**TG 18:3_32:0**

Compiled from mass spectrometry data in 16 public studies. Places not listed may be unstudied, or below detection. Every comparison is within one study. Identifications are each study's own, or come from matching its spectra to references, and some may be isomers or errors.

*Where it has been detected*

blood plasma (Homo sapiens) | 4 studies
liver (Mus musculus) | 3 studies
blood serum (Bos taurus) | 1 study
blood serum (Homo sapiens) | 1 study
umbilical cord blood plasma (Homo sapiens) | 1 study
T-47D cells (Homo sapiens) | 1 study
A549 cells (Homo sapiens) | 1 study
liver tumor (Mus musculus) | 1 study
blood plasma (Mus musculus) | 1 study
brain (Mus musculus) | 1 study
white adipose tissue (Myotis lucifugus) | 1 study

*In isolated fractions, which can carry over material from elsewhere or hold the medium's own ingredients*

SH-SY5Y cells, endolysosomes (Homo sapiens) | 1 study

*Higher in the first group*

plasma of mice bearing A375 human melanoma xenografts | long-chain triglyceride ketogenic diet vs control diet | 3.7× (n=11)
plasma of mice bearing A375 human melanoma xenografts | LCT-MCT ketogenic diet vs control diet | 3.3× (n=10)
plasma of mice bearing WM3000 human melanoma xenografts | long-chain triglyceride ketogenic diet vs control diet | 12× (n=12)
plasma of mice bearing WM3000 human melanoma xenografts | LCT-MCT ketogenic diet vs control diet | 9.9× (n=12); this study has 2 more such comparisons
bone marrow-derived macrophages from male C57BL/6J mice | TLR3 ligand (48 h) vs no ligand, both preloaded with acetylated LDL | 5.6× (n=4)
bone marrow-derived macrophages from male C57BL/6J mice | TLR4 ligand (48 h) vs no ligand, both preloaded with acetylated LDL | 17× (n=4)
bone marrow-derived macrophages from male C57BL/6J mice | TLR7 ligand (48 h) vs no ligand, both preloaded with acetylated LDL | 8.2× (n=4)
bone marrow-derived macrophages from male C57BL/6J mice | TLR9 ligand (48 h) vs no ligand, both preloaded with acetylated LDL | 1.8× (n=4)
liver of adult male C57BL/6N mice | high fat diet vs control diet, both PBS injected | 4.4× (n=4)